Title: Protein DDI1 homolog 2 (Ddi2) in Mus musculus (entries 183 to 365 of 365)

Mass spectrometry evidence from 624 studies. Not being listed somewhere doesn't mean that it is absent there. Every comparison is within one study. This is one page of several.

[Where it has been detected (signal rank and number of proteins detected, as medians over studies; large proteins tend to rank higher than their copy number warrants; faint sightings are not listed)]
- activated T cells: #1500 of 2300 (1 study)
- colon epithelial cells: #2400 of 5800 (4 studies, 2000 to 2500)
- testis: #2800 of 7800 (4 studies, 2200 to 4100)
- mammary tumor cells: #1700 of 2800 (2 studies, 1600 to 1700)
- embryonic cerebral cortex: #2500 of 6200 (2 studies, 2400 to 2600)
- nucleus pulposus: #2100 of 4300 (1 study)
- left atrium: #2400 of 5500 (1 study)
- thoracic aorta: #2900 of 7900 (1 study)
- round spermatids: #2700 of 7000 (1 study)
- MPC3 cells: #1600 of 2500 (1 study)
- brain: #2500 of 5900 (30 studies, middle half 2200 to 3000)
- skin fibroblasts: #2400 of 5400 (1 study)
- spinal cord: #1900 of 3500 (3 studies, 1500 to 2300)
- cortical thymic epithelial cells: #1800 of 2900 (1 study)
- cerebellum: #2400 of 5500 (7 studies, 2000 to 3500)
- glomeruli: #3300 of 9700 (1 study)
- Ba/F3 cells: #2400 of 5300 (2 studies, 2300 to 2600)
- forepaw: #2000 of 3500 (1 study)
- diaphragm: #2600 of 6100 (1 study)
- liver sinusoidal endothelial cells: #2700 of 6500 (1 study)
- bEnd.3 cells: #2400 of 5300 (2 studies, 2000 to 2900)
- NCU10K cells: #2000 of 3600 (1 study)
- 3T3-L1 adipocytes: #1800 of 3000 (1 study)
- LM3 cells: #2600 of 5800 (1 study)
- adipose tissue: #2700 of 6500 (1 study)
- prefrontal cortex: #2600 of 5600 (4 studies, 2500 to 3100)
- fetal liver HSPCs: #2100 of 3800 (1 study)
- lens: #1900 of 3100 (2 studies, 1800 to 1900)
- Th2 cells: #2900 of 7200 (2 studies, 2600 to 3200)
- T cells: #2800 of 6800 (2 studies, 2100 to 3500)
- prostate: #1900 of 3100 (2 studies)
- GT1-7 cells: #2100 of 3700 (1 study)
- forebrain: #3000 of 7600 (1 study)
- cerebral cortex: #2600 of 5600 (10 studies, middle half 2000 to 3900)
- osteoclasts: #2000 of 3400 (1 study)
- intestinal epithelial cells: #3000 of 7300 (1 study)
- lung tumor: #2600 of 5500 (1 study)
- mIMCD-3 cells: #2500 of 5100 (2 studies, 2100 to 2900)
- B16 cells: #2600 of 5600 (1 study)
- brown adipose tissue: #2600 of 5300 (6 studies, 1800 to 3700)
- hypothalamus: #2800 of 6200 (6 studies, 2000 to 3600)
- striatum: #2700 of 5700 (7 studies, 1800 to 3900)
- cortical neurons: #2800 of 6000 (5 studies, 1700 to 3200)
- MEF cells: #2500 of 5100 (1 study)
- Hoxb8 progenitor cells: #2500 of 4800 (1 study)
- peritoneal mast cells: #2500 of 4700 (1 study)
- NIH-3T3 cells: #2600 of 5300 (6 studies, 2100 to 2900)
- colon epithelium (Mus musculus with Citrobacter rodentium): #2900 of 6300 (1 study)
- subcutaneous adipose tissue: #2900 of 6200 (2 studies, 2100 to 3600)
- cerebrospinal fluid: #1900 of 2800 (1 study)
- gastric epithelial cells: #2400 of 4400 (1 study)
- pancreas: #3200 of 7400 (2 studies, 3000 to 3400)
- kidney medullary cells: #2400 of 4200 (1 study)
- circle of Willis: #2300 of 4000 (1 study)
- hepatoma cells: #3500 of 8600 (1 study)
- kidney glomerulus: #3500 of 8800 (1 study)
- cortex: #2400 of 4200 (1 study)
- corpus callosum: #2700 of 5100 (2 studies)
- CLU177 cells: #2400 of 4100 (1 study)
- lymph node T cells: #3200 of 7000 (1 study)
- astrocytes: #3200 of 6800 (2 studies, 2800 to 3500)
- heart: #2600 of 4400 (17 studies, middle half 1800 to 2900)
- cultured hippocampal neurons: #2600 of 4400 (1 study)
- embryo head: #3300 of 7400 (1 study)
- brain endothelial cells: #2500 of 4300 (5 studies, 1200 to 2600)
- blood basophils: #2400 of 3700 (1 study)
- muscle-tendon junction: #2300 of 3400 (1 study)
- midbrain: #2800 of 5100 (1 study)
- hippocampal graft (Homo sapiens with Mus musculus): #3500 of 7600 (1 study)
- granulosa cells: #2200 of 3200 (1 study)
- small cell lung cancer cells: #3000 of 5700 (1 study)
- spinal cord neural stem cells: #2900 of 5400 (1 study)
- KPK cells: #2400 of 3700 (1 study)
- hippocampal CA pyramidal cell layer: #2500 of 3800 (1 study)
- kidney tubules: #3200 of 6100 (2 studies, 3000 to 3300)
- left ventricle: #2900 of 4900 (3 studies, 2600 to 3200)
- hematopoietic progenitor cells: #3300 of 6600 (1 study)
- cortical neurons (Mus musculus with West Nile virus): #2900 of 4800 (1 study)
- T-cell blasts: #2700 of 4100 (1 study)
- calvaria: #2900 of 4600 (1 study)
- right ventricle: #3000 of 4900 (2 studies, 2900 to 3100)
- cortical GFP-negative cells: #3000 of 4700 (1 study)
- fibroblasts: #3500 of 6400 (2 studies, 2500 to 4600)
- pancreatic cancer cells: #3800 of 7100 (1 study)
- colon (Mus musculus with Citrobacter rodentium): #3100 of 4700 (1 study)
- podocytes: #3900 of 7400 (1 study)
- forebrain excitatory neurons: #3200 of 4700 (1 study)
- soleus muscle: #3300 of 4800 (3 studies, 2900 to 3300)
- mini-oocytes: #3800 of 6000 (1 study)
- iKras PDAC cells: #3500 of 5100 (1 study)
- MH22a cells: #4000 of 6300 (1 study)
- lung adenocarcinoma cells: #3800 of 5500 (1 study)
- hippocampal neurons: #4800 of 8000 (1 study)
- primary neurons: #5300 of 9200 (1 study)
- ML-1 cells: #4800 of 7000 (1 study)
- MIN6 cells: #5300 of 8300 (1 study)

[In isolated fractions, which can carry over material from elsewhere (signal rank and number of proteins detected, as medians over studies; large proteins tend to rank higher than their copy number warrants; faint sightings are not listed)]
- liver, extracellular matrix: #300 of 2800 (1 study)
- liver, post-nuclear supernatant: #410 of 3800 (1 study)
- bone marrow, cytoplasm: #730 of 7300 (1 study)
- liver, cytoplasm: #800 of 6600 (1 study)
- dental epithelium, nucleus: #480 of 2000 (1 study)
- stem cells, chromatin: #780 of 4300 (1 study)
- liver, nuclear extract: #1000 of 6500 (1 study)
- brain microvessels, microvascular fragments: #1400 of 9100 (1 study)
- lung, nuclear extract: #1600 of 7400 (1 study)
- C2C12 cells, cytoplasm: #1700 of 6900 (1 study)
- kidney, nuclear extract: #1900 of 7200 (1 study)
- gonadal white adipocytes, culture medium: #1900 of 6900 (1 study)
- hippocampus, cytosol: #2300 of 7800 (1 study)

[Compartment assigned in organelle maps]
- actin-binding proteins: cortical neurons, primary neurons

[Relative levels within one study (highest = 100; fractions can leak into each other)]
- glomerular endothelial cells 100, mesangial cells 23, podocytes 16
- liver 100, kidney 31, brain 24
- spleen 100, thymus 78, lung 55, kidney 29
- late 2-cell embryo 100, late 1-cell embryo 97, MII oocytes 89, 4-cell embryo 84, down to blastocyst 36
- cultured microglia 100, BV-2 cells 46, microglia 35
- liver 100, kidney 32, brain 27
- liver 100, kidney 38, small intestine 37, spleen 34, down to skeletal muscle 10
- fractions of neural stem cells: cytosol 100, whole 56, nucleus 13

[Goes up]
- secreted proteins in concentrated culture supernatant of mouse 9091 pancreatic cancer cells | trametinib plus nintedanib (3 days) vs untreated | 1.6× (n=3)
- secreted proteins in concentrated culture supernatant of mouse 9091 pancreatic cancer cells | trametinib plus nintedanib (7 days) vs untreated | 1.9× (n=3)
- flow-sorted bone marrow neutrophils of adult mice | Candida albicans infection (5 days) vs PBS injection | 1.9× (n=3)
- C2C12 mouse myotubes | sorafenib vs DMSO | 2.4× (n=3)
- mouse embryonic fibroblasts and early iPSC colonies during reprogramming with Yamanaka factors | day 3 vs day 0 of reprogramming, wild-type | 1.8× (n=3)
- immortalized mouse embryonic fibroblasts | Clpp knockout plus Lonp1 knockdown vs control | 1.7× (n=3)
- immortalized mouse embryonic fibroblasts | Lonp1 siRNA knockdown vs non-targeting siRNA, both in Clpp knockout cells | 1.5× (n=3)
- epididymal visceral white adipose tissue of mice | 8 weeks high-fat diet vs 8 weeks regular chow | 2.6× (n=5)
- epididymal visceral white adipose tissue of mice | 4 weeks high-fat diet then 4 weeks chow vs 8 weeks regular chow | 3.8× (n=5)
- medium conditioned for 24 h by gonadal white adipose tissue adipocytes from high-fat-diet-fed mice | medium from Atg7 knockout adipocytes vs medium from wild type adipocytes, both on high-fat diet | 1.5× (n=4)
- neutrophils differentiated from mouse Hoxb8 cells for 4 days vs mouse Hoxb8 cell-derived progenitors, before differentiation | day 4 neutrophils vs day 0 progenitors, control cells | 3.1× (n=3)
- mini-gut organoids grown from mouse Lgr5+ intestinal stem cells in Matrigel | differentiated enterocyte-like state (Wnt inhibition with IWP-2) vs crypt-like state (Wnt stimulation with CHIR99021) | 2× (n=3)
- mini-gut organoids grown in Matrigel from mouse Lgr5+ intestinal stem cells | differentiated (Wnt inhibition, IWP-2) vs crypt-like (Wnt stimulation, CHIR99021) | 2× (n=3)
- SILAC heavy-labelled mouse MIN6 insulinoma cells | lean-mouse adipocyte EVs (ultracentrifugation) vs vehicle | 1.5× (n=4)
- mouse NIH-3T3 fibroblasts | valinomycin vs vehicle | 2.1× (n=3)
- oocytes isolated from mouse ovaries | postnatal day 15 vs day 10 | 2.2× (n=6)
- oocytes isolated from mouse ovaries | postnatal day 21 vs day 15 | 1.5× (n=6)
- testis of 11-month-old male mice | human aromatase overexpression (AROM+) vs wild type | 2.8× (n=3)
- testes of adult mice | Mov10l1 conditional knockout vs littermate control | 2.3× (n=5)

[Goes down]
- blastocysts from C57BL/6J female x PWK/PhJ male mice, cultured in vitro from 8-cell embryos vs full-grown oocytes of C57BL/6J female mice | blastocyst vs full-grown oocyte | 1.9× (n=2)
- EpCAM+ colonic epithelial cells sorted from distal colon of C57BL/6 mice | wild-type C. rodentium-attached cells (6 dpi) vs uninfected | 1.6× (n=3)
- EpCAM+ colonic epithelial cells sorted from distal colon of C57BL/6 mice | CRM12 C. rodentium-attached cells (6 dpi) vs uninfected | 1.6× (n=3)
- mouse embryonic fibroblasts and early iPSC colonies during reprogramming with Yamanaka factors | CYLD-deficient vs wild-type, day 3 of reprogramming | 1.8× (n=3)
- mouse embryonic fibroblasts and early iPSC colonies during reprogramming with Yamanaka factors | CYLD-deficient vs wild-type, day 4 of reprogramming | 1.5× (n=3)
- livers of adult female mice after 24 h fasting | hepatocyte Tsc1 knockout with RagA GTP vs wild type | 1.3× (n=4)
- mouse embryonic fibroblast (MEF) cells | osmotic stress (sucrose 450 mosm/L, 24 h) vs control medium, both Bpgm knockdown | 1.8× (n=5)
- oocyte-like cells (mini-oocytes) induced in culture from mouse embryonic stem cells vs fully grown oocytes collected from ovaries of mice | 4F mini-oocytes (day 21) vs in vivo fully grown oocytes | 2.5× (n=3)
- oocyte-like cells (mini-oocytes) induced in culture from mouse embryonic stem cells vs fully grown oocytes collected from ovaries of mice | 8F mini-oocytes (day 21) vs in vivo fully grown oocytes | 2.2× (n=3)
- mouse NIH-3T3 fibroblasts | valinomycin with oleic acid vs valinomycin alone | quantified only in Valinomycin (n=3)

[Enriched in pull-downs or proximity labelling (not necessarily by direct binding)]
- immunoprecipitates from brain hemispheres of newborn (P0) mice | anti-MYT1L pull-down vs IgG control, in wild-type mice | 83× (n=3)
- immunoprecipitates from brain hemispheres of newborn (P0) mice | anti-MYT1L pull-down vs IgG control, in homozygous Myt1l mutant mice | quantified only in HOM MYT1L IP (n=3)

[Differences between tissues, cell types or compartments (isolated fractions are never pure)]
- extracellular vesicles from mouse 4T1 breast cancer cells | MoVes vs large EVs | 9.9× lower (n=3)
- Mus musculus | distal vs proximal colon epithelium | 1.9× lower (n=4)
- fractions of E14 mouse embryonic stem cells | nuclear extract vs cytosolic fraction | 6.1× lower (n=2)
- Mus musculus nuclear extract | kidney vs liver, ZT4 | 2.3× lower (n=3)
- Mus musculus nuclear extract | kidney vs liver, ZT7 | 1.8× lower (n=3)
- Mus musculus nuclear extract | kidney vs liver, ZT10 | 3.3× lower (n=3)
- Mus musculus | abscess vs cortex, 4 days post infection | 2× higher (n=3)
- Mus musculus | liver vs brain | 4.1× higher (n=2)
- Mus musculus | liver vs brain | 3.7× higher (n=2)
- Mus musculus | lung vs kidney | 1.6× higher (n=3)
- Mus musculus nuclear extract | lung vs liver, ZT7 | 1.8× lower (n=3)
- Mus musculus nuclear extract | lung vs liver, ZT10 | 3.4× lower (n=3)
- Mus musculus | mesangial cells vs endothelial cells | 4.2× lower (n=5)
- mouse neural stem cells | nucleus vs whole cell input | 4.4× lower (n=4)
- mouse neural stem cells | nucleus vs cytosol | 7.9× lower (n=4)
- Mus musculus | sorted mast cells vs total peritoneal exudate cells | 2.6× lower (n=6)
- Mus musculus | pDC vs cDC1 | 2.1× higher (n=4)
- Mus musculus | pDC vs cDC2 | 1.8× higher (n=4)
- Mus musculus | podocytes vs endothelial cells | 6.3× lower (n=5)
- Mus musculus | outer nuclear layer vs photoreceptor segments, in control mice | 1.8× lower (n=6)
- heart tissue of mice | right atrium vs right ventricle | 2× higher (n=3)

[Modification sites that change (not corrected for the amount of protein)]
- S121 phosphorylation (A2ADY9): mouse Ba/F3 pro-B cells expressing JAK2 | JAK2 V617F vs wild-type JAK2, both untreated | 1.8× higher (n=4)
- S127 phosphorylation (A2ADY9): Erk1-knockout, Erk2-null mouse embryonic stem cells expressing analogue-sensitive Erk2 Q103A and inducible cRAF-ErT2 | 4OHT induction of cRAF-ErT2 (2 h) vs non-induced, both with DMSO | 1.7× higher (n=3)
- S127 phosphorylation (A2ADY9): Erk1-knockout, Erk2-null mouse embryonic stem cells expressing analogue-sensitive Erk2 Q103A and inducible cRAF-ErT2 | 1-NM-PP1 vs DMSO pretreatment, both with 4OHT induction | 1.9× lower (n=3)
- S128 phosphorylation (A2ADY9): mouse 3T3-L1 adipocytes differentiated in culture | insulin (100 nM, 10 min) vs no insulin, in control cells | 4.1× higher (n=6)
- S128 phosphorylation (A2ADY9): mouse 3T3-L1 adipocytes differentiated in culture | insulin (100 nM, 10 min) vs no insulin, in dexamethasone-treated cells | 3.3× higher (n=4)
- S128 phosphorylation (A2ADY9): mouse 3T3-L1 adipocytes differentiated in culture | dexamethasone vs untreated, both unstimulated | 2.8× higher (n=4)
- S194 phosphorylation (A2ADY9): 3T3-L1 adipocytes differentiated in culture from fibroblasts | BCNU and auranofin (2 h) vs untreated, both stimulated with insulin | 1.8× higher (n=4)
- S194 phosphorylation (A2ADY9): mouse 3T3-L1 adipocytes differentiated in culture | insulin (100 nM, 10 min) vs no insulin, in control cells | 10× higher (n=6)
- S194 phosphorylation (A2ADY9): mouse 3T3-L1 adipocytes differentiated in culture | insulin (100 nM, 10 min) vs no insulin, in dexamethasone-treated cells | quantified only in dex insulin (n=4)
- S194 phosphorylation (A2ADY9): mouse 3T3-L1 adipocytes differentiated in culture | insulin (100 nM, 10 min) vs no insulin, in MPQ-treated cells | quantified only in MPQ insulin (n=4)
- S194 phosphorylation (A2ADY9): mouse 3T3-L1 adipocytes differentiated in culture | chronic insulin vs untreated, both insulin-stimulated | 5.2× lower (n=4); this study has 3 more such comparisons
- S194 phosphorylation (A2ADY9): Erk1-knockout, Erk2-null mouse embryonic stem cells expressing analogue-sensitive Erk2 Q103A and inducible cRAF-ErT2 | 4OHT induction of cRAF-ErT2 (2 h) vs non-induced, both with DMSO | 17× higher (n=3)
- S194 phosphorylation (A2ADY9): Erk1-knockout, Erk2-null mouse embryonic stem cells expressing analogue-sensitive Erk2 Q103A and inducible cRAF-ErT2 | 1-NM-PP1 vs DMSO pretreatment, both with 4OHT induction | 7× lower (n=3)